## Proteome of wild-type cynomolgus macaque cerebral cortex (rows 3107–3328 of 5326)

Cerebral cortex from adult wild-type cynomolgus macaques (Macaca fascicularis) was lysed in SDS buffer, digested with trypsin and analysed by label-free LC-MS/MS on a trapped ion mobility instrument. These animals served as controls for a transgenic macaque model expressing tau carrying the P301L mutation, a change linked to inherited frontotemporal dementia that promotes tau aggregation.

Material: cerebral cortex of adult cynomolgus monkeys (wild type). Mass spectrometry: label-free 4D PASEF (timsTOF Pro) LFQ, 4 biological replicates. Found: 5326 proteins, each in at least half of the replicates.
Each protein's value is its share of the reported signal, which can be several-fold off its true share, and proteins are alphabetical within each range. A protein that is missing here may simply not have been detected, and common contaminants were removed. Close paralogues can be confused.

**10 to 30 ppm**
{"gene name": "A0A2K5VDM2", "name": "Ankyrin-3"}
{"gene name": "A0A7N9IEK1", "name": "Testis cDNA clone: QtsA-13433, similar to human chromosome 12 open reading frame 4 (C12orf4)"}
{"gene name": "A0A8J8YPY8", "name": "Small ubiquitin like modifier 1"}
{"gene name": "ACSF2", "name": "Acyl-CoA synthetase family member 2"}
{"gene name": "ACSF3", "name": "Acyl-CoA synthetase family member 3"}
{"gene name": "ADAMTS4", "name": "ADAM metallopeptidase with thrombospondin type 1 motif 4"}
{"gene name": "ADGRL2", "name": "Adhesion G protein-coupled receptor L2"}
{"gene name": "AFAP1L1", "name": "Actin filament associated protein 1 like 1"}
{"gene name": "AGPS", "name": "Alkylglycerone-phosphate synthase"}
{"gene name": "AGTPBP1", "name": "tubulin-glutamate carboxypeptidase"}
{"gene name": "AKAP1", "name": "A-kinase anchoring protein 1"}
{"gene name": "ALOX15", "name": "Arachidonate 15-lipoxygenase"}
{"gene name": "ALPL", "name": "Alkaline phosphatase"}
{"gene name": "ARFIP1", "name": "ADP ribosylation factor interacting protein 1"}
{"gene name": "ARHGDIB", "name": "Rho GDP dissociation inhibitor beta"}
{"gene name": "ARMC8", "name": "Armadillo repeat-containing protein 8"}
{"gene name": "ATG16L1", "name": "Autophagy related 16 like 1"}
{"gene name": "B3GLCT", "name": "Beta 3-glucosyltransferase"}
{"gene name": "BABAM1", "name": "BRISC and BRCA1 A complex member 1"}
{"gene name": "BHMT", "name": "Betaine--homocysteine S-methyltransferase"}
{"gene name": "BOLA1", "name": "BolA family member 1"}
{"gene name": "BST1", "name": "ADP-ribosyl cyclase/cyclic ADP-ribose hydrolase"}
{"gene name": "BTN3A3", "name": "Butyrophilin protein"}
{"gene name": "C12orf57", "name": "Protein C10"}
{"gene name": "CACNB3", "name": "Calcium voltage-gated channel auxiliary subunit beta 3"}
{"gene name": "CCDC92", "name": "Coiled-coil domain containing 92"}
{"gene name": "CD44", "name": "CD44 antigen"}
{"gene name": "CLCC1", "name": "Chloride channel CLIC-like protein 1"}
{"gene name": "COL12A1", "name": "Collagen type XII alpha 1 chain"}
{"gene name": "COX17", "name": "Cytochrome c oxidase copper chaperone COX17"}
{"gene name": "CPEB3", "name": "Cytoplasmic polyadenylation element binding protein 3"}
{"gene name": "CRELD1", "name": "protein disulfide-isomerase"}
{"gene name": "CRLF3", "name": "Cytokine receptor like factor 3"}
{"gene name": "CTTNBP2", "name": "Cortactin-binding protein 2"}
{"gene name": "DCPS", "name": "m7GpppX diphosphatase"}
{"gene name": "DCX", "name": "Doublecortin"}
{"gene name": "DDR1", "name": "receptor protein-tyrosine kinase"}
{"gene name": "DGKH", "name": "Diacylglycerol kinase"}
{"gene name": "DHRS7B", "name": "Dehydrogenase/reductase 7B"}
{"gene name": "DHX36", "name": "RNA helicase"}
{"gene name": "DIP2C", "name": "Disco interacting protein 2 homolog C"}
{"gene name": "DPY19L1", "name": "Dpy-19 like C-mannosyltransferase 1"}
{"gene name": "DTX3", "name": "E3 ubiquitin-protein ligase"}
{"gene name": "DTYMK", "name": "dTMP kinase"}
{"gene name": "EARS2", "name": "Nondiscriminating glutamyl-tRNA synthetase EARS2, mitochondrial"}
{"gene name": "EGM_00239", "name": "Ubiquitin-like domain-containing protein"}
{"gene name": "EGM_00534", "name": "CAAX prenyl protease"}
{"gene name": "EGM_00581", "name": "Transporter"}
{"gene name": "EGM_00619", "name": "ATP synthase mitochondrial F1 complex assembly factor 1"}
{"gene name": "EGM_00635", "name": "ELAV-like protein"}
{"gene name": "EGM_00721", "name": "Tyrosine-protein kinase"}
{"gene name": "EGM_01040", "name": "Association with the SNF1 complex (ASC) domain-containing protein"}
{"gene name": "EGM_01231", "name": "Spectrin alpha, erythrocytic 1"}
{"gene name": "EGM_01715", "name": "28S ribosomal protein S14, mitochondrial"}
{"gene name": "EGM_01784", "name": "Rab proteins geranylgeranyltransferase component A"}
{"gene name": "EGM_02274", "name": "ProSAP-interacting protein 1"}
{"gene name": "EGM_02319", "name": "1-phosphatidylinositol 4,5-bisphosphate phosphodiesterase"}
{"gene name": "EGM_02867", "name": "ELKS/Rab6-interacting/CAST family member 1"}
{"gene name": "EGM_02910", "name": "V-SNARE coiled-coil homology domain-containing protein"}
{"gene name": "EGM_03010", "name": "Cyclin-dependent kinase inhibitor domain-containing protein"}
{"gene name": "EGM_03493", "name": "Calcium-activated potassium channel subunit beta"}
{"gene name": "EGM_04298", "name": "60S ribosomal protein L37a"}
{"gene name": "EGM_04372", "name": "Dedicator of cytokinesis 10"}
{"gene name": "EGM_04507", "name": "FAD-binding PCMH-type domain-containing protein"}
{"gene name": "EGM_05008", "name": "S5 DRBM domain-containing protein"}
{"gene name": "EGM_05241", "name": "NAD-dependent deacetylase sirtuin-3, mitochondrial"}
{"gene name": "EGM_05389", "name": "39S ribosomal protein L11, mitochondrial"}
{"gene name": "EGM_05528", "name": "Cleavage and polyadenylation specificity factor 59 kDa subunit"}
{"gene name": "EGM_06003", "name": "PCTP-like protein"}
{"gene name": "EGM_06306", "name": "NACHT domain-containing protein"}
{"gene name": "EGM_06367", "name": "Sialate O-acetylesterase domain-containing protein"}
{"gene name": "EGM_06479", "name": "Ectonucleoside triphosphate diphosphohydrolase 2"}
{"gene name": "EGM_07751", "name": "Ribosomal protein S23 mitochondrial conserved domain-containing protein"}
{"gene name": "EGM_07816", "name": "EH domain-containing protein"}
{"gene name": "EGM_08620", "name": "Collagen IV NC1 domain-containing protein"}
{"gene name": "EGM_09360", "name": "RGS19-interacting protein 1"}
{"gene name": "EGM_10254", "name": "Charged multivesicular body protein 2b"}
{"gene name": "EGM_10350", "name": "N-acetyltransferase domain-containing protein"}
{"gene name": "EGM_10542", "name": "Prickle-like protein 2"}
{"gene name": "EGM_10620", "name": "AB hydrolase-1 domain-containing protein"}
{"gene name": "EGM_10919", "name": "Programmed cell death protein 10"}
{"gene name": "EGM_11779", "name": "Adhesion G-protein coupled receptor G1"}
{"gene name": "EGM_12085", "name": "Transcription factor 25"}
{"gene name": "EGM_12330", "name": "Protein tweety homolog"}
{"gene name": "EGM_13284", "name": "CARMIL-like protein"}
{"gene name": "EGM_13644", "name": "Cell division cycle 5-like protein"}
{"gene name": "EGM_13868", "name": "HECT domain-containing protein"}
{"gene name": "EGM_13947", "name": "Splicing factor 3B subunit 5"}
{"gene name": "EGM_15189", "name": "Metaxin"}
{"gene name": "EGM_15366", "name": "Zinc-hook domain-containing protein"}
{"gene name": "EGM_16213", "name": "LRP chaperone MESD"}
{"gene name": "EGM_16619", "name": "Thioredoxin domain-containing protein"}
{"gene name": "EGM_16782", "name": "RNA-binding protein 25"}
{"gene name": "EGM_16858", "name": "Fibronectin type-II domain-containing protein"}
{"gene name": "EGM_16976", "name": "Tectonin beta-propeller repeat-containing protein 2"}
{"gene name": "EGM_17589", "name": "Undulin"}
{"gene name": "EGM_17897", "name": "MAGUK p55 subfamily member 7"}
{"gene name": "EGM_18640", "name": "MAGE domain-containing protein"}
{"gene name": "EGM_18711", "name": "Protein XRP2"}
{"gene name": "EGM_18750", "name": "Histone deacetylase 6"}
{"gene name": "EGM_18923", "name": "Polysaccharide biosynthesis domain-containing protein"}
{"gene name": "EGM_19081", "name": "Long-chain-fatty-acid--CoA ligase 4"}
{"gene name": "EGM_19394", "name": "Adenomatous polyposis protein"}
{"gene name": "EGM_19395", "name": "Signal recognition particle 19 kDa protein"}
{"gene name": "EGM_19444", "name": "Peptidase M60 domain-containing protein"}
{"gene name": "EGM_20136", "name": "U6 snRNA-associated Sm-like protein LSm2"}
{"gene name": "EGM_20154", "name": "Gliotactin-like protein"}
{"gene name": "EGM_20303", "name": "PX domain-containing protein"}
{"gene name": "EGM_20574", "name": "Phosphatidylinositol 4-kinase type 2"}
{"gene name": "EGM_20917", "name": "sarcosine oxidasee (formaldehyde-forming)"}
{"gene name": "EGM_21222", "name": "Protein jagunal-like protein 1"}
{"gene name": "ELFN2", "name": "Extracellular leucine rich repeat and fibronectin type III domain containing 2"}
{"gene name": "EML1", "name": "EMAP like 1"}
{"gene name": "EML4", "name": "EMAP like 4"}
{"gene name": "ENTPD3", "name": "Ectonucleoside triphosphate diphosphohydrolase 3"}
{"gene name": "EPDR1", "name": "Mammalian ependymin-related protein 1"}
{"gene name": "EPHB2", "name": "receptor protein-tyrosine kinase"}
{"gene name": "FBLN1", "name": "Fibulin-1"}
{"gene name": "FBXO3", "name": "F-box protein 3"}
{"gene name": "FKBP15", "name": "peptidylprolyl isomerase"}
{"gene name": "FNBP1L", "name": "Formin-binding protein 1-like"}
{"gene name": "G7P0G3", "name": "Macaca fascicularis brain cDNA clone: QorA-10713, similar to human chromosome 7 open reading frame 16 (C7orf16), mRNA, RefSeq: NM_006658.2"}
{"gene name": "G7PWD6", "name": "Rho-GAP domain-containing protein"}
{"gene name": "G7Q348", "name": "40S ribosomal protein S24"}
{"gene name": "GAA", "name": "Alpha glucosidase"}
{"gene name": "GAB1", "name": "GRB2 associated binding protein 1"}
{"gene name": "GDE1", "name": "Glycerophosphodiester phosphodiesterase 1"}
{"gene name": "GFM1", "name": "Elongation factor G, mitochondrial"}
{"gene name": "GIGYF2", "name": "GRB10 interacting GYF protein 2"}
{"gene name": "GNPAT", "name": "Dihydroxyacetone phosphate acyltransferase"}
{"gene name": "GRIA4", "name": "Glutamate receptor"}
{"gene name": "GRSF1", "name": "G-rich RNA sequence binding factor 1"}
{"gene name": "HCFC1", "name": "Host cell factor C1"}
{"gene name": "HEATR5B", "name": "HEAT repeat containing 5B"}
{"gene name": "HSDL1", "name": "Hydroxysteroid dehydrogenase like 1"}
{"gene name": "HSPA13", "name": "Heat shock 70 kDa protein 13"}
{"gene name": "I7GJP4", "name": "Macaca fascicularis brain cDNA clone: QmoA-10214, similar to human nucleosome assembly protein 1-like 5 (NAP1L5), mRNA, RefSeq: NM_153757.1"}
{"gene name": "IGSF11", "name": "Immunoglobulin superfamily member 11"}
{"gene name": "ISYNA1", "name": "Inositol-3-phosphate synthase 1"}
{"gene name": "LIPE", "name": "Hormone-sensitive lipase"}
{"gene name": "LMBRD1", "name": "Lysosomal cobalamin transport escort protein LMBD1"}
{"gene name": "LYPLA2", "name": "palmitoyl-protein hydrolase"}
{"gene name": "LYSMD1", "name": "LysM and putative peptidoglycan-binding domain-containing protein 1"}
{"gene name": "MADD", "name": "MAP kinase-activating death domain protein"}
{"gene name": "MGST1", "name": "Microsomal glutathione S-transferase 1"}
{"gene name": "MMAB", "name": "Metabolism of cobalamin associated B"}
{"gene name": "MPDZ", "name": "Multiple PDZ domain crumbs cell polarity complex component"}
{"gene name": "MRI1", "name": "Methylthioribose-1-phosphate isomerase"}
{"gene name": "MRPL14", "name": "Mitochondrial ribosomal protein L14"}
{"gene name": "MRPL15", "name": "Large ribosomal subunit protein uL15m"}
{"gene name": "MRPS18B", "name": "Small ribosomal subunit protein mS40"}
{"gene name": "MRPS31", "name": "Small ribosomal subunit protein mS31"}
{"gene name": "MRPS7", "name": "Mitochondrial ribosomal protein S7"}
{"gene name": "MTHFD1L", "name": "formate--tetrahydrofolate ligase"}
{"gene name": "MTMR7", "name": "phosphatidylinositol-3-phosphatase"}
{"gene name": "MVK", "name": "Mevalonate kinase"}
{"gene name": "MX1", "name": "MX dynamin like GTPase 1"}
{"gene name": "MYO1C", "name": "Myosin IC"}
{"gene name": "NAPEPLD", "name": "N-acyl-phosphatidylethanolamine-hydrolyzing phospholipase D"}
{"gene name": "NASP", "name": "Nuclear autoantigenic sperm protein"}
{"gene name": "NECAB2", "name": "N-terminal EF-hand calcium binding protein 2"}
{"gene name": "NELL2", "name": "Neural EGFL like 2"}
{"gene name": "NFIX", "name": "Nuclear factor 1"}
{"gene name": "NTRK3", "name": "NT-3 growth factor receptor"}
{"gene name": "NUDCD2", "name": "NudC domain containing 2"}
{"gene name": "NUP54", "name": "Nucleoporin 54"}
{"gene name": "OSGIN1", "name": "Oxidative stress induced growth inhibitor 1"}
{"gene name": "OXSM", "name": "3-oxoacyl-[acyl-carrier-protein] synthase, mitochondrial"}
{"gene name": "PAIP1", "name": "Poly(A) binding protein interacting protein 1"}
{"gene name": "PALS1", "name": "Protein PALS1"}
{"gene name": "PAPLN", "name": "Papilin, proteoglycan like sulfated glycoprotein"}
{"gene name": "PCDH10", "name": "Protocadherin 10"}
{"gene name": "PDPR", "name": "Pyruvate dehydrogenase phosphatase regulatory subunit"}
{"gene name": "PDZD8", "name": "PDZ domain containing 8"}
{"gene name": "PEX12", "name": "Peroxisome assembly protein 12"}
{"gene name": "PIGT", "name": "Phosphatidylinositol glycan anchor biosynthesis class T"}
{"gene name": "PJA2", "name": "Praja ring finger ubiquitin ligase 2"}
{"gene name": "PLCB3", "name": "1-phosphatidylinositol 4,5-bisphosphate phosphodiesterase"}
{"gene name": "POLR1B", "name": "RNA polymerase I subunit B"}
{"gene name": "PPP1R11", "name": "E3 ubiquitin-protein ligase PPP1R11"}
{"gene name": "PRPF40A", "name": "Pre-mRNA processing factor 40 homolog A"}
{"gene name": "PSD", "name": "Pleckstrin and Sec7 domain containing"}
{"gene name": "PSME3", "name": "Proteasome activator complex subunit 3"}
{"gene name": "PTGS1", "name": "Prostaglandin-endoperoxide synthase 1"}
{"gene name": "PTPRK", "name": "protein-tyrosine-phosphatase"}
{"gene name": "Q29ZP6", "name": "Myelin-oligodendrocyte glycoprotein"}
{"gene name": "RHCG", "name": "Rh family C glycoprotein"}
{"gene name": "RMND1", "name": "Required for meiotic nuclear division 1 homolog"}
{"gene name": "RNASE1", "name": "pancreatic ribonuclease"}
{"gene name": "RNPEP", "name": "Arginyl aminopeptidase"}
{"gene name": "RPL7A", "name": "Large ribosomal subunit protein eL8"}
{"gene name": "SCRN3", "name": "Secernin 3"}
{"gene name": "SCYL2", "name": "SCY1 like pseudokinase 2"}
{"gene name": "SDR39U1", "name": "Short chain dehydrogenase/reductase family 39U member 1"}
{"gene name": "SLC15A2", "name": "Solute carrier family 15 member 2"}
{"gene name": "SLC25A18", "name": "Solute carrier family 25 member 18"}
{"gene name": "SLC30A1", "name": "Proton-coupled zinc antiporter SLC30A1"}
{"gene name": "SLC39A7", "name": "Solute carrier family 39 member 7"}
{"gene name": "SLTM", "name": "SAFB like transcription modulator"}
{"gene name": "SMARCC2", "name": "SWI/SNF related, matrix associated, actin dependent regulator of chromatin subfamily c member 2"}
{"gene name": "SMC1A", "name": "Structural maintenance of chromosomes 1A"}
{"gene name": "SNTB2", "name": "Syntrophin beta 2"}
{"gene name": "SNU13", "name": "NHP2-like protein 1"}
{"gene name": "SNX30", "name": "Sorting nexin family member 30"}
{"gene name": "SOD3", "name": "Superoxide dismutase"}
{"gene name": "SQSTM1", "name": "Sequestosome 1"}
{"gene name": "STT3B", "name": "dolichyl-diphosphooligosaccharide--protein glycotransferase"}
{"gene name": "SYAP1", "name": "Synapse associated protein 1"}
{"gene name": "SYNJ2BP", "name": "Synaptojanin 2 binding protein"}
{"gene name": "TBCK", "name": "TBC1 domain containing kinase"}
{"gene name": "TBL1XR1", "name": "TBL1X/Y related 1"}
{"gene name": "TCEA1", "name": "Transcription elongation factor"}
{"gene name": "TFCP2", "name": "Transcription factor CP2"}
{"gene name": "THNSL2", "name": "Threonine synthase-like 2"}
{"gene name": "TMED4", "name": "Transmembrane p24 trafficking protein 4"}
{"gene name": "TMEM163", "name": "Transmembrane protein 163"}
{"gene name": "TOMM20", "name": "Translocase of outer mitochondrial membrane 20"}
{"gene name": "TRAPPC12", "name": "Trafficking protein particle complex subunit 12"}
{"gene name": "UBE3C", "name": "HECT-type E3 ubiquitin transferase"}
{"gene name": "USP46", "name": "Ubiquitin specific peptidase 46"}
{"gene name": "VGF", "name": "VGF nerve growth factor inducible"}
{"gene name": "ZNRD2", "name": "Zinc ribbon domain containing 2"}